Title: yybB Probable metallo-hydrolase YybB in Bacillus subtilis

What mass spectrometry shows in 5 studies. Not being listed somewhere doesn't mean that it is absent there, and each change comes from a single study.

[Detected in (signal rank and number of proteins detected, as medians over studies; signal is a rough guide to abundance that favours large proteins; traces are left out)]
* cultured cells; no. 880 of 1700 (1 study)
* pellicle biofilm; no. 1300 of 2500 (1 study)
* spores and germinating cells; no. 1000 of 1500 (1 study)

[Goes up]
* 3% ethanol (60 min) vs untreated — Bacillus subtilis PY79 wild-type cells — 1.5-fold (n=3)
* 3% ethanol (60 min) vs untreated, in rsbRA/rsbS stop-codon strain — Bacillus subtilis PY79 cells with stop codons in rsbRA and rsbS and deletion of other stressosome components — 1.6-fold (n=3)
* transition phase vs late exponential phase, (p)ppGpp0 mutant — Bacillus subtilis 168 cells grown in LB — 1.6-fold (n=4)
* 20 h vs 8 h of biofilm growth — pellicle biofilm of Bacillus subtilis NCIB 3610 — 1.8-fold (n=3)
* 32 h vs 8 h of biofilm growth — pellicle biofilm of Bacillus subtilis NCIB 3610 — 1.8-fold (n=3)